**Talin 2 (TLN2), Felis catus**

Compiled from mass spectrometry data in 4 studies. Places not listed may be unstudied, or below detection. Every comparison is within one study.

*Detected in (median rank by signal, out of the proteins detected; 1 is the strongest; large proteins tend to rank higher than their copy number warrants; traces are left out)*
  brain [no. 170 of 1300 (1 study)]
  renal medulla [no. 370 of 2400 (1 study)]
  heart [no. 220 of 530 (1 study)]
  renal cortex [no. 650 of 2600 (1 study)]
  connective tissue [no. 640 of 1800 (1 study)]
  skeletal muscle [no. 860 of 2100 (1 study)]